**Human A549 lung epithelial cells: low-dose wild-type IFN-β versus mock at 24 h**

A549 lung epithelial cells carrying an ISG15-promoter luciferase reporter were exposed for 24 h to a low dose of HEK293T-produced, tagged wild-type human IFN-β. They were compared with cells given control HEK293T supernatant. Type I interferon signals through the IFNAR1/IFNAR2 receptor and JAK-STAT to induce hundreds of interferon-stimulated genes.

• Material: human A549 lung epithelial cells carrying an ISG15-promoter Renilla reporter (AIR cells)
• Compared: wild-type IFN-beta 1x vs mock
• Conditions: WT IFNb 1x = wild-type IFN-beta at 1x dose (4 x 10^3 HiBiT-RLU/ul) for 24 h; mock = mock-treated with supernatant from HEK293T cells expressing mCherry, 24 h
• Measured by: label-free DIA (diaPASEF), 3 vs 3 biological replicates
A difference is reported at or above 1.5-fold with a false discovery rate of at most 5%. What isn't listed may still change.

Of 7919 proteins tested, 33 were higher and none lower in “WT IFNb 1x” than in “mock”.

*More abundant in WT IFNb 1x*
Symbol	Description	Fold change	Replicates agreeing
IFIT1	Antiviral innate immune response effector IFIT1	14x	3/3
HERC6	Probable E3 ubiquitin-protein ligase HERC6	11x	3/3
RIGI	Antiviral innate immune response receptor RIG-I	6.9x	3/3
SAMD9	Sterile alpha motif domain-containing protein 9	6.8x	3/3
IFIT3	Interferon-induced protein with tetratricopeptide repeats 3	6.5x	3/3
DDX60	Probable ATP-dependent RNA helicase DDX60	5.7x	3/3
OAS1	2'-5'-oligoadenylate synthase 1	5.3x	3/3
IRF9	Interferon regulatory factor 9	5.3x	3/3
PARP9	Protein mono-ADP-ribosyltransferase PARP9	4.9x	3/3
HELZ2	3'-5' exoribonuclease HELZ2	4.3x	3/3
DTX3L	E3 ubiquitin-protein ligase DTX3L	4.3x	3/3
UBE2L6	Ubiquitin/ISG15-conjugating enzyme E2 L6	3.3x	3/3
TRIM14	Tripartite motif-containing protein 14	3.3x	3/3
OAS3	2'-5'-oligoadenylate synthase 3	3.2x	3/3
PARP14	Protein mono-ADP-ribosyltransferase PARP14	2.9x	3/3
HERC5	E3 ISG15--protein ligase HERC5	2.9x	3/3
DDX60L	Probable ATP-dependent RNA helicase DDX60-like	2.5x	3/3
STAT1	Signal transducer and activator of transcription 1-alpha/beta	2.4x	3/3
PARP12	Protein mono-ADP-ribosyltransferase PARP12	2.3x	3/3
SHFL	Shiftless antiviral inhibitor of ribosomal frameshifting protein	2.3x	3/3
IFIT5	Interferon-induced protein with tetratricopeptide repeats 5	2.2x	3/3
TRIM21	E3 ubiquitin-protein ligase TRIM21	2.1x	3/3
TYMP	Thymidine phosphorylase	2.1x	3/3
TAPBP	Tapasin	2x	3/3
SP100	Nuclear autoantigen Sp-100	2x	3/3
SAMHD1	Deoxynucleoside triphosphate triphosphohydrolase SAMHD1	2x	3/3
LAP3	Cytosol aminopeptidase	1.8x	3/3
NMI	N-myc-interactor	1.7x	3/3
EIF2AK2	Interferon-induced, double-stranded RNA-activated protein kinase	1.7x	3/3
TRIM25	E3 ubiquitin/ISG15 ligase TRIM25	1.6x	3/3
PSMB8	Proteasome subunit beta type-8	1.6x	3/3
IFI35	Interferon-induced 35 kDa protein	1.5x	3/3
TAP1	Antigen peptide transporter 1	1.5x	3/3

All of the changed proteins rise, and they are canonical interferon-stimulated genes. These include IFIT1, HERC6, RIG-I, SAMD9, OAS1/OAS3, STAT1 and IRF9, the ISGF3 components, plus PARP9 and its partner DTX3L.